**Proteome of whole Ixodes ricinus nymphs starved about ten weeks after moulting [1-237 of 474]**

Ixodes ricinus larvae were fed to repletion on BALB/c mice, allowed to moult naturally into nymphs, and then kept without food for about ten weeks before being crushed whole for protein extraction. The study asks whether mouse blood proteins from the larval meal, a possible source of the alpha-Gal carbohydrate behind red-meat allergy, survive the moult and the following starvation. Proteins were identified against combined mouse and Ixodes scapularis databases, so tick proteins carry the names of their closest I. scapularis counterparts.

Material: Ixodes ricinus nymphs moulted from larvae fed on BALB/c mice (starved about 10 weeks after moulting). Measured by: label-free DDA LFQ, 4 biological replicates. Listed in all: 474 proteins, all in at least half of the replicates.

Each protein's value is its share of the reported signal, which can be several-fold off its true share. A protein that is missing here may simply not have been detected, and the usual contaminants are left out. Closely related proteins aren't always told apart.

Heme lipoprotein, putative (IscW_ISCW021710): 82000 ppm; Hemelipoglyco-carrier protein (IscW_ISCW021709): 81000 ppm; Cuticle protein, putative (IscW_ISCW017293): 72000 ppm; Tropomyosin invertebrate, putative (IscW_ISCW008202): 66000 ppm; Cuticular protein, putative (IscW_ISCW017291): 60000 ppm; Hemelipoglyco-carrier protein (IscW_ISCW012424): 40000 ppm; ATP:guanido phosphotransferase, Nterminal domain-containing protein (B7PAI5): 37000 ppm; Tropomyosin, putative (IscW_ISCW009063): 29000 ppm; Cuticle protein, putative (IscW_ISCW016309): 26000 ppm; Cuticular protein, putative (IscW_ISCW017292): 22000 ppm; Cuticle protein, putative (IscW_ISCW017294): 20000 ppm; 2-phospho-D-glycerate hydro-lyase (IscW_ISCW017666): 19000 ppm; Peptidyl-prolyl cis-trans isomerase (8034110): 17000 ppm; Lysosomal acid phosphatase, putative (8028036): 16000 ppm; Cuticular protein, putative (IscW_ISCW024407): 16000 ppm; Myosin light chain 1, putative (IscW_ISCW012685): 13000 ppm; Putative salivary protein (8037993): 12000 ppm; Secreted cystatin, putative (8053082): 11000 ppm; Arginine kinase, putative (IscW_ISCW013006): 11000 ppm; Muscle LIM protein isoform A isoform, putative (8052043): 10000 ppm; Fructose-bisphosphate aldolase (IscW_ISCW011371): 10000 ppm; Secreted protein, putative (8038114): 10000 ppm; Hemelipoglyco-carrier protein (IscW_ISCW024299): 9200 ppm; Uncharacterized protein (IscW_ISCW021238): 9100 ppm; Pyruvate kinase (IscW_ISCW020197): 8300 ppm; Salivary cystatin-L2 (IscW_ISCW018602): 7800 ppm, found in 2 of 4.
Cuticle protein, putative (IscW_ISCW016304): 7700 ppm; Cuticular protein, putative (8051791): 7100 ppm; Actin, putative (A0A1S4M551): 6900 ppm; Calreticulin (IscW_ISCW008184): 6400 ppm; Cuticular protein, putative (IscW_ISCW006422): 5800 ppm; Alpha-2-macroglobulin, putative (IscW_ISCW019887): 5700 ppm; Myosin heavy chain, skeletal muscle or cardiac muscle, putative (IscW_ISCW001340): 5300 ppm; Alpha-macroglobulin, putative (IscW_ISCW023777): 5000 ppm; Malate dehydrogenase (8028863): 4900 ppm; Calmodulin, putative (IscW_ISCW008598): 4700 ppm, found in 2 of 4; Cuticlin, putative (IscW_ISCW005147): 4500 ppm; ATP synthase subunit beta (IscW_ISCW012509): 4400 ppm; Myosin regulatory light chain, putative (IscW_ISCW005413): 3900 ppm; Peptidase, putative (IscW_ISCW015350): 3800 ppm, found in 2 of 4; Malate dehydrogenase (IscW_ISCW007624): 3700 ppm; Secreted salivary gland peptide, putative (IscW_ISCW023621): 3700 ppm; GGY domain-containing protein, putative (IscW_ISCW021552): 3600 ppm; Cuticular protein, putative (IscW_ISCW008453): 3400 ppm, found in 2 of 4; Triosephosphate isomerase (IscW_ISCW008869): 3200 ppm; Alpha-crystallin B chain, putative (8025894): 3000 ppm; Ferritin (IscW_ISCW023334): 2900 ppm; Glucose-6-phosphate isomerase (IscW_ISCW014868): 2700 ppm; Homocysteine S-methyltransferase, putative (IscW_ISCW001818): 2700 ppm; GOT2 aspartate aminotransferase, putative (8034465): 2600 ppm; Paramyosin, putative (IscW_ISCW016446): 2600 ppm; Cuticle protein (IscW_ISCW020942): 2500 ppm.
Adenosylhomocysteinase (IscW_ISCW015944): 2400 ppm; Nucleoside diphosphate kinase (8043249): 2400 ppm; WD repeat-containing protein 55 homolog (8037647): 2300 ppm; Secreted salivary gland peptide, putative (IscW_ISCW023620): 2300 ppm; ADP-ribose pyrophosphatase, putative (8040669): 2300 ppm, found in 2 of 4; Glyoxylate/hydroxypyruvate reductase, putative (8031760): 2300 ppm; Cuticular protein, putative (8052931): 2300 ppm; General transcription factor ii, putative (IscW_ISCW024608): 2200 ppm; Calmodulin (IscW_ISCW015592): 2100 ppm, found in 2 of 4; Alpha-macroglobulin, putative (IscW_ISCW019882): 2100 ppm; Calmodulin-3 (Calm3/Calm2/Calm1/…) from Mus musculus: 2000 ppm, found in 2 of 4; LIM domain-containing protein, putative (IscW_ISCW016762): 2000 ppm, found in 2 of 4; Secreted salivary gland peptide, putative (IscW_ISCW003124): 1900 ppm, found in 2 of 4; CYTOSOL_AP domain-containing protein (IscW_ISCW003100): 1900 ppm; 16 kDa thioredoxion, putative (8035005): 1800 ppm; Superoxide dismutase (IscW_ISCW016585): 1800 ppm; Fatty acid-binding protein FABP, putative (8043635): 1800 ppm; AICAR transformylase/inosine monophosphate cyclohydrolase (IscW_ISCW007783): 1800 ppm; ATP synthase subunit alpha (8039213): 1700 ppm; Peptidyl-prolyl cis-trans isomerase (8028154): 1600 ppm; Aspartate aminotransferase, putative (IscW_ISCW014718): 1600 ppm; Uncharacterized protein (IscW_ISCW005014): 1600 ppm; Secreted protein, putative (8050801): 1600 ppm; Secreted protein, putative (IscW_ISCW002198): 1600 ppm; Myosin regulatory light chain, putative (IscW_ISCW002027): 1500 ppm; Phosphoglycerate kinase (IscW_ISCW015616): 1500 ppm.
Cuticular protein, putative (8023872): 1500 ppm, found in 2 of 4; Glucosidase II, putative (IscW_ISCW012920): 1400 ppm, found in 3 of 4; S-(hydroxymethyl)glutathione dehydrogenase (8039413): 1400 ppm; Fumarylacetoacetase (IscW_ISCW020196): 1400 ppm; Glutathione S-transferase, putative (8030724): 1300 ppm; Heat shock protein 20.6, putative (IscW_ISCW017709): 1300 ppm; Superoxide dismutase (IscW_ISCW008219): 1300 ppm; Histone H4 (H4c1) from Mus musculus: 1300 ppm; Guanine nucleotide exchange factor (GBF1), putative (IscW_ISCW011021): 1300 ppm; Calmodulin (B7Q370): 1300 ppm, found in 2 of 4; Glutathione transferase (8040897): 1200 ppm; Histone H2B (8030707): 1200 ppm; Alpha-1,4 glucan phosphorylase (IscW_ISCW000885): 1200 ppm; 143-3 isoform A isoform 2 family protein (IscW_ISCW014417): 1200 ppm; Albumin (Alb) from Mus musculus: 1200 ppm; Glyceraldehyde-3-phosphate dehydrogenase (8053012): 1200 ppm; Dihydropteridine reductase, putative (IscW_ISCW022552): 1100 ppm, found in 3 of 4; Polyol dehydrogenase (IscW_ISCW022542): 1100 ppm; Citrate hydro-lyase (IscW_ISCW013457): 1100 ppm; Glutathione S-transferase, putative (IscW_ISCW005803): 1100 ppm; Cuticular protein, putative (8026846): 1000 ppm; ATP synthase H+ transporting, F1 complex, delta subunit precursor, putative (IscW_ISCW018418): 1000 ppm; Alpha-macroglobulin, putative (IscW_ISCW019883): 1000 ppm; Antimicrobial peptide microplusin (ISCW002113): 1000 ppm, found in 2 of 4; Leucine aminopeptidase, putative (IscW_ISCW023735): 1000 ppm, found in 3 of 4; Secreted protein, putative (IscW_ISCW003108): 990 ppm.
Short chain alcohol dehydrogenase, putative (B7PC62): 970 ppm; Actin, alpha skeletal muscle (Acta1/Actc1/Actg2/…) from Mus musculus: 970 ppm, found in 2 of 4; Malate dehydrogenase, putative (8051089): 950 ppm; (S)-3-amino-2-methylpropionate transaminase (8031512): 940 ppm; Phosphoenolpyruvate carboxykinase, putative (IscW_ISCW001905): 940 ppm; Dipeptidyl aminopeptidase III (IscW_ISCW013099): 920 ppm; Heat shock protein, putative (8027107): 900 ppm; GST N-terminal domain-containing protein (IscW_ISCW005479): 890 ppm; Reticulocalbin, putative (8050866): 880 ppm; Peptidase M20 domain-containing protein 2 (8023332): 870 ppm; Calponin, putative (IscW_ISCW004111): 870 ppm; Glutathione transferase (IscW_ISCW009569): 860 ppm; Thimet oligopeptidase, putative (IscW_ISCW012570): 840 ppm; Alanine transaminase (IscW_ISCW013629): 830 ppm; 3-hydroxyisobutyryl-CoA hydrolase, mitochondrial (IscW_ISCW010016): 830 ppm; Serpin-4 precursor, putative (IscW_ISCW023623): 820 ppm; Aldehyde dehydrogenase, putative (IscW_ISCW012082): 820 ppm; Aldo-keto reductase, putative (IscW_ISCW002128): 800 ppm; Inorganic diphosphatase (IscW_ISCW000237): 790 ppm; Heat shock protein 20.5, putative (8032367): 790 ppm; Secreted salivary gland peptide, putative (IscW_ISCW024717): 780 ppm; ATPase inhibitor, putative (8025811): 760 ppm, found in 2 of 4; Carbonic anhydrase (IscW_ISCW015100): 730 ppm; Cuticular protein, putative (IscW_ISCW005863): 720 ppm; Cuticle protein (IscW_ISCW016301): 700 ppm, found in 2 of 4; Calcium-binding protein, putative (IscW_ISCW022358): 670 ppm, found in 2 of 4.
Ankyrin 2,3/unc44, putative (IscW_ISCW018406): 670 ppm; Dihydrolipoamide dehydrogenase, putative (IscW_ISCW001462): 650 ppm; Adenosine kinase (8037613): 650 ppm, found in 2 of 4; 3-oxoacid CoA-transferase, putative (IscW_ISCW002707): 630 ppm; Formimidoyltransferase-cyclodeaminase (IscW_ISCW010907): 630 ppm; Uncharacterized protein (A0A1S4KP66): 620 ppm; Histidine triad (Hit) protein, putative (IscW_ISCW011972): 610 ppm, found in 2 of 4; Prolyl endopeptidase (IscW_ISCW002432): 590 ppm; Serpin-4 precursor, putative (IscW_ISCW024435): 590 ppm; FTCD_C domain-containing protein (IscW_ISCW015018): 570 ppm; Cytochrome C oxidase polypeptide Vb (8032083): 570 ppm, found in 2 of 4; Phosphoenolpyruvate carboxykinase, putative (IscW_ISCW000524): 570 ppm, found in 2 of 4; 4a-hydroxytetrahydrobiopterin dehydratase (IscW_ISCW003221): 560 ppm; Leucine aminopeptidase, putative (IscW_ISCW001780): 560 ppm, found in 2 of 4; 4-hydroxyphenylpyruvate dioxygenase (IscW_ISCW018238): 560 ppm; Secreted protein (8023952): 560 ppm, found in 2 of 4; Ferredoxin-glutamate synthase, putative (IscW_ISCW005873): 550 ppm; Acetyl-CoA deacylase (IscW_ISCW023591): 540 ppm; Cuticular protein, putative (IscW_ISCW003242): 520 ppm; Moesin/ezrin/radixin homolog 1 (IscW_ISCW021021): 520 ppm; Carbon-nitrogen hydrolase, putative (8028958): 500 ppm; Histone H1, putative (IscW_ISCW016230): 490 ppm; Hemelipoglyco-carrier protein (IscW_ISCW014675): 480 ppm; Chitinase, putative (IscW_ISCW016325): 480 ppm; Nonmuscle myosin essential light chain (8024768): 470 ppm, found in 2 of 4; Leucine aminopeptidase, putative (IscW_ISCW001779): 470 ppm, found in 2 of 4.
Histone H2A (8030708): 460 ppm; Multifunctional chaperone, putative (IscW_ISCW011376): 460 ppm; Uncharacterized protein (IscW_ISCW022060): 460 ppm; Alpha-L-fucosidase (B7PD73): 440 ppm; Hemoglobin subunit beta-1 (Hbb-b1) from Mus musculus: 430 ppm; Glyoxalase, putative (IscW_ISCW021575): 420 ppm, found in 2 of 4; Phosphoglucomutase, putative (IscW_ISCW012586): 410 ppm; Glucosamine-6-phosphate deaminase (IscW_ISCW018498): 410 ppm, found in 2 of 4; Cathepsin B endopeptidase, putative (8024136): 410 ppm, found in 2 of 4; Peroxinectin, putative (IscW_ISCW007552): 410 ppm; Smoothelin domain-containing protein (IscW_ISCW014890): 400 ppm, found in 2 of 4; Serpin-2 precursor, putative (8036358): 400 ppm, found in 2 of 4; Troponin, putative (IscW_ISCW023441): 400 ppm; Secreted protein, putative (8041209): 390 ppm, found in 2 of 4; Transaldolase (IscW_ISCW023506): 390 ppm; Secreted cysteine rich protein, putative (IscW_ISCW024245): 390 ppm, found in 2 of 4; Peritrophin A, putative (IscW_ISCW013029): 390 ppm, found in 2 of 4; RNA-binding protein musashi, putative (IscW_ISCW007146): 370 ppm; Aminopeptidase, putative (IscW_ISCW008629): 350 ppm; Secreted protein, putative (8054015): 350 ppm; Protein disulfide-isomerase (8037869): 340 ppm, found in 2 of 4; Thioredoxin (8052379): 340 ppm, found in 2 of 4; Menorin-like domain-containing protein (8035757): 340 ppm; Tubulin alpha-3 chain (Tuba3a) from Mus musculus: 330 ppm; Ribose-5-phosphate isomerase (IscW_ISCW012092): 330 ppm; Hemelipoglyco-carrier protein (IscW_ISCW021706): 330 ppm.
Secreted protein, putative (8033134): 330 ppm, found in 2 of 4; Kettin, putative (IscW_ISCW017764): 330 ppm; Uncharacterized protein (IscW_ISCW019094): 320 ppm; Non-ATP-dependent L-selective hydantoinase, putative (IscW_ISCW019633): 310 ppm, found in 2 of 4; Chitinase, putative (IscW_ISCW016323): 310 ppm, found in 2 of 4; Phosphohydroxythreonine aminotransferase (IscW_ISCW020198): 300 ppm, found in 2 of 4; Medium-chain acyl-CoA dehydrogenase, putative (IscW_ISCW001274): 300 ppm, found in 2 of 4; Cysteinylglycine-S-conjugate dipeptidase (8030462): 300 ppm, found in 2 of 4; Short-chain alcohol dehydrogenase, putative (B7QCE4): 290 ppm, found in 2 of 4; Phospholipase B-like (IscW_ISCW009471): 280 ppm, found in 2 of 4; Cytochrome P450, putative (IscW_ISCW024702): 280 ppm, found in 2 of 4; Secreted protein, putative (IscW_ISCW015203): 280 ppm, found in 2 of 4; Serpin, putative (IscW_ISCW011016): 280 ppm; DNA damage-binding protein 1 (IscW_ISCW004025): 280 ppm; Serpin-2 precursor, putative (IscW_ISCW011017): 270 ppm; Calumenin, putative (IscW_ISCW002354): 270 ppm, found in 2 of 4; Janus-A, putative (8024635): 270 ppm, found in 2 of 4; Glutathione transferase (IscW_ISCW009570): 270 ppm, found in 2 of 4; Eukaryotic translation initiation factor 5A (8034622): 260 ppm, found in 2 of 4; Tubulin alpha chain (8044130): 260 ppm; Glycoprotein gC1qBP, putative (8032793): 260 ppm, found in 2 of 4; Serine hydroxymethyltransferase (IscW_ISCW004246): 260 ppm, found in 3 of 4; Thioredoxin reductase, putative (IscW_ISCW007974): 260 ppm, found in 3 of 4; Retinoblastoma-binding protein, putative (8023763): 250 ppm, found in 2 of 4; Uncharacterized protein (IscW_ISCW010657): 250 ppm, found in 2 of 4; Glycine cleavage system H protein (IscW_ISCW002099): 250 ppm, found in 2 of 4.
Protein kinase C substrate, 80 KD protein, heavy chain, putative (IscW_ISCW013550): 240 ppm, found in 2 of 4; Dihydroorotase, putative (IscW_ISCW017775): 240 ppm; Alpha-actinin, putative (IscW_ISCW013566): 240 ppm; Pyridoxal kinase (IscW_ISCW019117): 240 ppm, found in 2 of 4; Heat shock protein, putative (8023438): 240 ppm; Prolylcarboxypeptidase, putative (IscW_ISCW003037): 230 ppm, found in 2 of 4; Secreted salivary gland peptide, putative (IscW_ISCW021561): 230 ppm, found in 2 of 4; Phosphatidylethanolamine-binding protein, putative (IscW_ISCW014710): 230 ppm, found in 2 of 4; Brain acid soluble protein, putative (IscW_ISCW007069): 230 ppm, found in 2 of 4; Secreted salivary gland peptide, putative (IscW_ISCW023167): 230 ppm, found in 2 of 4; Tubulin beta chain (8026892): 230 ppm; Troponin I protein, putative (IscW_ISCW023443): 230 ppm, found in 2 of 4; Longipain, putative (8051507): 220 ppm, found in 2 of 4; Peptidylprolyl isomerase (IscW_ISCW010191): 220 ppm, found in 2 of 4; Fructose-bisphosphatase (IscW_ISCW005292): 220 ppm; Uncharacterized protein (IscW_ISCW001432): 220 ppm, found in 2 of 4; Tubulin beta-5 chain (Tubb5) from Mus musculus: 220 ppm; Secreted protein, putative (IscW_ISCW012565): 220 ppm, found in 2 of 4; Reelin domain-containing protein (IscW_ISCW018981): 210 ppm, found in 2 of 4; Methylthioadenosine phosphorylase MTAP, putative (IscW_ISCW009267): 210 ppm, found in 2 of 4; ATP synthase-coupling factor 6, mitochondrial (8030291): 210 ppm, found in 2 of 4; Reductase, putative (IscW_ISCW020246): 200 ppm, found in 2 of 4; Inducible metalloproteinase, putative (IscW_ISCW000520): 200 ppm, found in 2 of 4; Acyl-CoA synthetase, putative (IscW_ISCW001446): 200 ppm, found in 2 of 4; Spectrin alpha chain, putative (IscW_ISCW000012): 200 ppm, found in 2 of 4; Fumarate hydratase (IscW_ISCW020593): 190 ppm, found in 2 of 4.
Secreted mucin MUC17, putative (IscW_ISCW000348): 190 ppm, found in 2 of 4; Janus-A, putative (8024634): 190 ppm, found in 2 of 4; Death-associated protein (8030152): 180 ppm, found in 2 of 4.

Cuticle and cuticular proteins are prominent alongside tropomyosin, myosin light chains and the phosphagen kinase arginine kinase, reflecting the newly built exoskeleton and musculature of the nymph. Heme lipoproteins and hemelipoglyco-carrier proteins remain among the most abundant proteins. Residual mouse blood proteins, the focus of the study, rank well below these tick proteins. The four replicates are repeat runs of two pooled extracts of nymphs, not four independent samples.